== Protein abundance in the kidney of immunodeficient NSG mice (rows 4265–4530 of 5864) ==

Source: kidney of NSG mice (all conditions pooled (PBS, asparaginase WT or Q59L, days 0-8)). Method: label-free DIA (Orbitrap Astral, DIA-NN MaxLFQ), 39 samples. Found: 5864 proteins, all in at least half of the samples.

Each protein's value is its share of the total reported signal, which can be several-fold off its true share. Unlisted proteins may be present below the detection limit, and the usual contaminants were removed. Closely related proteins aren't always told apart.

rank	gene name	protein name	abundance (ppm)
4265	Wtap	Pre-mRNA-splicing regulator WTAP	17
4266	Nudt16l1	Tudor-interacting repair regulator protein	17
4267	Acbd4	Acyl-Coenzyme A binding domain containing 4	17
4268	RO60	RNA-binding protein Ro60	17
4269	Atg16l1	Autophagy-related protein 16-1	17
4270	Polr3e	DNA-directed RNA polymerase III subunit RPC5	17
4271	Oard1	ADP-ribose glycohydrolase OARD1	17
4272	Pcyox1l	Prenylcysteine oxidase 1-like	17
4273	Pex7	Peroxisomal targeting signal 2 receptor	17
4274	Rbm5	RNA-binding protein 5	17
4275	Mrc2	C-type mannose receptor 2	17
4276	Impdh1	Inosine-5'-monophosphate dehydrogenase 1	17
4277	Nat8f2	N-acetyltransferase family 8 member 2	17
4278	Hsdl1	Inactive hydroxysteroid dehydrogenase-like protein 1	17
4279	Hax1	HCLS1-associated protein X-1	17
4280	Ppcdc	Phosphopantothenoylcysteine decarboxylase	17
4281	Txnrd2	Thioredoxin reductase 2, mitochondrial	17
4282	Ss18	Protein SSXT	17
4283	Rapgef3	Rap guanine nucleotide exchange factor 3	17
4284	Parg	Poly(ADP-ribose) glycohydrolase	17
4285	S100a16	Protein S100-A16	17
4286	Lyrm7	Complex III assembly factor LYRM7	17
4287	Ndufaf5	Arginine-hydroxylase NDUFAF5, mitochondrial	16
4288	Nav2		16
4289	Acot3	Acyl-coenzyme A thioesterase 3	16
4290	Polr1c	DNA-directed RNA polymerases I and III subunit RPAC1	16
4291	Snx30	Sorting nexin-30	16
4292	Pak4	Serine/threonine-protein kinase PAK 4	16
4293	Rpusd3	Mitochondrial mRNA pseudouridine synthase Rpusd3	16
4294	Cobl	Protein cordon-bleu	16
4295	Cstf2t	Cleavage stimulation factor subunit 2 tau variant	16
4296	Afap1l2	Actin filament-associated protein 1-like 2	16
4297	Ppp4r3a	Serine/threonine-protein phosphatase 4 regulatory subunit 3A	16
4298	Acsl3	Fatty acid CoA ligase Acsl3	16
4299	Q3TQI7	Splicing factor C9orf78 homolog	16
4300	Mroh1	Maestro heat-like repeat-containing protein family member 1	16
4301	Arhgap31	Rho GTPase-activating protein 31	16
4302	Sh3bp2	SH3 domain-binding protein 2	16
4303	Brix1	Ribosome biogenesis protein BRX1 homolog	16
4304	Mrpl48	Large ribosomal subunit protein mL48	16
4305	Q91Z58	Uncharacterized protein C6orf132 homolog	16
4306	Dhx38	Pre-mRNA-splicing factor ATP-dependent RNA helicase PRP16	16
4307	Tmem135	Transmembrane protein 135	16
4308	Gucy1a1	Guanylate cyclase soluble subunit alpha-1	16
4309	Abr	Active breakpoint cluster region-related protein	16
4310	Smarcc1	SWI/SNF complex subunit SMARCC1	16
4311	Lama1	Laminin subunit alpha-1	16
4312	Arhgap12	Rho GTPase-activating protein 12	16
4313	Tbl3	Transducin beta-like protein 3	16
4314	Cdh2	Cadherin-2	16
4315	Ythdf1	YTH domain-containing family protein 1	16
4316	Iqsec2	IQ motif and SEC7 domain-containing protein 2	16
4317	Emg1	Ribosomal RNA small subunit methyltransferase NEP1	16
4318	Ttc32	Tetratricopeptide repeat protein 32	16
4319	Nadk	NAD kinase	16
4320	Cul4b	Cullin-4B	16
4321	Slc4a1ap	Solute carrier family 4 (anion exchanger), member 1, adaptor protein	16
4322	Abhd12	Lysophosphatidylserine lipase ABHD12	16
4323	Nbas	Neuroblastoma amplified sequence	16
4324	Gca	Grancalcin	16
4325	Tmem177	Transmembrane protein 177	16
4326	Mgmt	Methylated-DNA--protein-cysteine methyltransferase	16
4327	Mib1	E3 ubiquitin-protein ligase MIB1	16
4328	Anks3	Ankyrin repeat and SAM domain-containing protein 3	16
4329	Gga2	ADP-ribosylation factor-binding protein GGA2	16
4330	Sec62	Translocation protein SEC62	16
4331	Dph7	Diphthine methyltransferase	16
4332	Pkp2	Plakophilin-2	16
4333	Msto1	Protein misato homolog 1	16
4334	Epdr1	Mammalian ependymin-related protein 1	16
4335	Cdh11	Cadherin-11	16
4336	Ubp1	Upstream-binding protein 1	16
4337	Dgkq	Diacylglycerol kinase theta	16
4338	Lipt2	Octanoyl-[acyl-carrier-protein]:protein N-octanoyltransferase LIPT2, mitochondrial	16
4339	Trappc10	Trafficking protein particle complex subunit 10	16
4340	Dctpp1	dCTP pyrophosphatase 1	16
4341	Ccz1	Vacuolar fusion protein CCZ1 homolog	16
4342	Bcas3	BCAS3 microtubule associated cell migration factor	16
4343	Ube2z	Ubiquitin-conjugating enzyme E2 Z	16
4344	Ncoa5	Nuclear receptor coactivator 5	16
4345	Lsm14b	Protein LSM14 homolog B	16
4346	Atad2	ATPase family AAA domain-containing protein 2	16
4347	Usp19	Ubiquitin carboxyl-terminal hydrolase 19	16
4348	Kct2	Keratinocyte-associated transmembrane protein 2	16
4349	Mgst3	Glutathione S-transferase 3, mitochondrial	16
4350	Syngr1	Synaptogyrin-1	16
4351	Tmem102	Transmembrane protein 102	16
4352	Itpkb	Kinase	16
4353	Lrch1	Leucine-rich repeat and calponin homology domain-containing protein 1	16
4354	Gsk3a	Glycogen synthase kinase-3 alpha	16
4355	Wdr4	tRNA (guanine-N(7)-)-methyltransferase non-catalytic subunit WDR4	16
4356	Psmb9	Proteasome subunit beta type-9	16
4357	Ythdc2	3'-5' RNA helicase YTHDC2	16
4358	Lmf2	Lipase maturation factor 2	16
4359	Qrich1	Transcriptional regulator QRICH1	16
4360	Cic	Protein capicua homolog	16
4361	Txndc15	Thioredoxin domain-containing protein 15	16
4362	Prom2	Prominin-2	16
4363	Dennd6a	Protein DENND6A	16
4364	Tfip11	Tuftelin-interacting protein 11	16
4365	Uckl1	Uridine-cytidine kinase-like 1	16
4366	Armc8	Armadillo repeat-containing protein 8	16
4367	Sarg	Specifically androgen-regulated gene protein	16
4368	Smpd1	Sphingomyelin phosphodiesterase	16
4369	Cog7	Conserved oligomeric Golgi complex subunit 7	16
4370	Alg2	Alpha-1,3/1,6-mannosyltransferase ALG2	16
4371	Cnot9	CCR4-NOT transcription complex subunit 9	16
4372	Celf1	CUGBP Elav-like family member 1	16
4373	Rpl34	Large ribosomal subunit protein eL34	16
4374	Mrpl17	Large ribosomal subunit protein bL17m	16
4375	Stk39	STE20/SPS1-related proline-alanine-rich protein kinase	16
4376	Cnnm3	Metal transporter CNNM3	16
4377	Rab24	Ras-related protein Rab-24	16
4378	Ankle2	Ankyrin repeat and LEM domain-containing protein 2	16
4379	Crtc2	CREB-regulated transcription coactivator 2	16
4380	Stx8	Syntaxin-8	16
4381	Sel1l	Protein sel-1 homolog 1	16
4382	Sema4b	Semaphorin-4B	16
4383	Evi5	Ecotropic viral integration site 5 protein	16
4384	Elp3	Elongator complex protein 3	16
4385	Ido1	Indoleamine 2,3-dioxygenase 1	15
4386	Tbc1d15	TBC1 domain family member 15	15
4387	Leo1	RNA polymerase-associated protein LEO1	15
4388	Ogfod3	2-oxoglutarate and iron-dependent oxygenase domain-containing protein 3	15
4389	Calcoco1	Calcium-binding and coiled-coil domain-containing protein 1	15
4390	Mtg1	Mitochondrial ribosome-associated GTPase 1	15
4391	Nfkb1	Nuclear factor NF-kappa-B p105 subunit	15
4392	Eif4enif1	Eukaryotic translation initiation factor 4E transporter	15
4393	Ncam1	Neural cell adhesion molecule 1	15
4394	Atxn3	Ataxin-3	15
4395	Ncbp3	Nuclear cap-binding protein subunit 3	15
4396	Ifit1	Antiviral innate immune response effector IFIT1	15
4397	Shroom4	Protein Shroom4	15
4398	Ube4b	Ubiquitin conjugation factor E4 B	15
4399	Itga5	Integrin alpha-5	15
4400	Hddc3	Guanosine-3',5'-bis(diphosphate) 3'-pyrophosphohydrolase MESH1	15
4401	Fermt1	Fermitin family homolog 1	15
4402	Nrp1	Neuropilin-1	15
4403	Mgl2	Macrophage galactose N-acetyl-galactosamine specific lectin 2	15
4404	Sec61g	Protein transport protein Sec61 subunit gamma	15
4405	Fbxo2	F-box only protein 2	15
4406	Trmt5	tRNA (guanine(37)-N(1))-methyltransferase	15
4407	Evi5l	Ecotropic viral integration site 5 like	15
4408	Naa16	N-alpha-acetyltransferase 16, NatA auxiliary subunit	15
4409	Nfkb2	Nuclear factor NF-kappa-B p100 subunit	15
4410	Shroom3	Protein Shroom3	15
4411	Optn	Optineurin	15
4412	Dhx16	Pre-mRNA-splicing factor ATP-dependent RNA helicase DHX16	15
4413	Farp2	FERM, ARHGEF and pleckstrin domain-containing protein 2	15
4414	Cyb5r1	NADH-cytochrome b5 reductase 1	15
4415	Eppk1	Epiplakin	15
4416	Tnc	Tenascin	15
4417	Celsr3	Cadherin EGF LAG seven-pass G-type receptor 3	15
4418	Wwc1	Protein KIBRA	15
4419	Srgap2	SLIT-ROBO Rho GTPase-activating protein 2	15
4420	Ccser2	Serine-rich coiled-coil domain-containing protein 2	15
4421	Cavin3	Caveolae-associated protein 3	15
4422	Nfic	Nuclear factor 1 C-type	15
4423	C2cd2	C2 domain-containing protein 2	15
4424	Rere	Arginine-glutamic acid dipeptide repeats protein	15
4425	Txnl4a	Thioredoxin-like protein 4A	15
4426	Mtss1	Protein MTSS 1	15
4427	Tsc2	Tuberin	15
4428	Naa35	N-alpha-acetyltransferase 35, NatC auxiliary subunit	15
4429	Fgfr1op2	FGFR1 oncogene partner 2 homolog	15
4430	Magi2	Membrane-associated guanylate kinase, WW and PDZ domain-containing protein 2	15
4431	Pus10	tRNA pseudouridine synthase Pus10	15
4432	Tfcp2	Alpha-globin transcription factor CP2	15
4433	Hgh1	Protein HGH1 homolog	15
4434	Lrrk2	Leucine-rich repeat serine/threonine-protein kinase 2	15
4435	Mlxipl	Carbohydrate-responsive element-binding protein	15
4436	Rrm1	Ribonucleoside-diphosphate reductase large subunit	15
4437	Zfyve1	Zinc finger FYVE domain-containing protein 1	15
4438	Cdk9	Cyclin-dependent kinase 9	15
4439	Gabpb2	GA-binding protein subunit beta-2	15
4440	Prkacb	cAMP-dependent protein kinase catalytic subunit beta	15
4441	Trmt61a	tRNA (adenine(58)-N(1))-methyltransferase catalytic subunit TRMT61A	15
4442	Rrp1	Ribosomal RNA processing protein 1 homolog A	15
4443	Mios	GATOR2 complex protein MIOS	15
4444	Dhx30	ATP-dependent RNA helicase DHX30	15
4445	Amy1	Alpha-amylase 1	15
4446	Stx12	Syntaxin-12	15
4447	Rab11fip1	Rab11 family-interacting protein 1	15
4448	Armc6	Armadillo repeat-containing protein 6	15
4449	Ergic3	Endoplasmic reticulum-Golgi intermediate compartment protein 3	15
4450	Slc5a3	Sodium/myo-inositol cotransporter	15
4451	Ocrl	Inositol polyphosphate 5-phosphatase OCRL	15
4452	Slc4a2	Anion exchange protein 2	15
4453	Postn	Periostin	15
4454	Gtf2b	Transcription initiation factor IIB	15
4455	Dnajc10	DnaJ homolog subfamily C member 10	15
4456	Hsd3b2	3 beta-hydroxysteroid dehydrogenase/Delta 5-->4-isomerase type 2	15
4457	Cd63	CD63 antigen	15
4458	Aqp4	Aquaporin-4	15
4459	Nup35	Nucleoporin NUP35	15
4460	Chmp6	Charged multivesicular body protein 6	15
4461	Cdk6	Cyclin-dependent kinase 6	15
4462	Col4a5		15
4463	Cdc16	Cell division cycle protein 16 homolog	15
4464	Aup1	Lipid droplet-regulating VLDL assembly factor AUP1	15
4465	Eif4ebp1	Eukaryotic translation initiation factor 4E-binding protein 1	15
4466	Alas1	5-aminolevulinate synthase, non-specific, mitochondrial	15
4467	Tbcc	Tubulin-specific chaperone C	15
4468	Tmco1	Calcium load-activated calcium channel	15
4469	Srcin1	SRC kinase signaling inhibitor 1	15
4470	Atl3	Atlastin-3	15
4471	Nipbl	Nipped-B-like protein	15
4472	Dock8	Dedicator of cytokinesis protein 8	15
4473	Ramac	RNA guanine-N7 methyltransferase activating subunit	15
4474	Casp9	Caspase-9	15
4475	Nfyc	Nuclear transcription factor Y subunit gamma	15
4476	Dcun1d1	DCN1-like protein 1	15
4477	Abcb1a	ATP-dependent translocase ABCB1	15
4478	Srpk1	SRSF protein kinase 1	15
4479	Tsc1	Hamartin	15
4480	Dcaf1	DDB1- and CUL4-associated factor 1	15
4481	Sike1	Suppressor of IKBKE 1	15
4482	Osbpl2	Oxysterol-binding protein-related protein 2	15
4483	Nudt3	Diphosphoinositol polyphosphate phosphohydrolase 1	15
4484	Rbks	Ribokinase	15
4485	Kdm3b	Lysine-specific demethylase 3B	15
4486	Slc28a1	Sodium/nucleoside cotransporter 1	15
4487	Ifitm3	Interferon-induced transmembrane protein 3	15
4488	Tbc1d14	TBC1 domain family member 14	15
4489	Fam3a	Protein FAM3A	15
4490	Phax	Phosphorylated adapter RNA export protein	14
4491	Ripor1	Rho family-interacting cell polarization regulator 1	14
4492	Mcc	Mutated in colorectal cancers	14
4493	Coro2b	Coronin-2B	14
4494	Fads2	Acyl-CoA 6-desaturase	14
4495	Rbm33	RNA-binding protein 33	14
4496	Tnpo3	Transportin-3	14
4497	Sccpdh	Saccharopine dehydrogenase-like oxidoreductase	14
4498	Sec24d	SEC24 homolog D, COPII coat complex component	14
4499	Mndal	Myeloid cell nuclear differentiation antigen-like protein	14
4500	Rabgap1l	Rab GTPase-activating protein 1-like	14
4501	Pycr2	Pyrroline-5-carboxylate reductase 2	14
4502	Nf2	Merlin	14
4503	Fgd4	FYVE, RhoGEF and PH domain-containing protein 4	14
4504	Gsdmd	Gasdermin-D	14
4505	Lin7a	Protein lin-7 homolog A	14
4506	Rsl1d1	Ribosomal L1 domain-containing protein 1	14
4507	Tox4	TOX high mobility group box family member 4	14
4508	Snx16	Sorting nexin-16	14
4509	Stk38l	Serine/threonine-protein kinase 38-like	14
4510	Trappc5	Trafficking protein particle complex subunit 5	14
4511	Ipo4	Importin-4	14
4512	Rin3	Ras and Rab interactor 3	14
4513	Smap2	Stromal membrane-associated protein 2	14
4514	Micu2	Calcium uptake protein 2, mitochondrial	14
4515	Ptk7	Inactive tyrosine-protein kinase 7	14
4516	TCAIM	T-cell activation inhibitor, mitochondrial	14
4517	Pfdn4	Prefoldin subunit 4	14
4518	Kbtbd11	Kelch repeat and BTB domain-containing protein 11	14
4519	Dsp	Desmoplakin	14
4520	Slc12a4	Solute carrier family 12 member 4	14
4521	Scaf1	Splicing factor, arginine/serine-rich 19	14
4522	Scaf8	SR-related and CTD-associated factor 8	14
4523	Dnajc5	DnaJ homolog subfamily C member 5	14
4524	Map4k3	Mitogen-activated protein kinase kinase kinase kinase 3	14
4525	Tor2a	Torsin-2A	14
4526	Vps26c	Vacuolar protein sorting-associated protein 26C	14
4527	Slc12a9	Solute carrier family 12 member 9	14
4528	F5	Coagulation factor V	14
4529	Neo1	Neogenin	14
4530	Nrbp1	Nuclear receptor-binding protein	14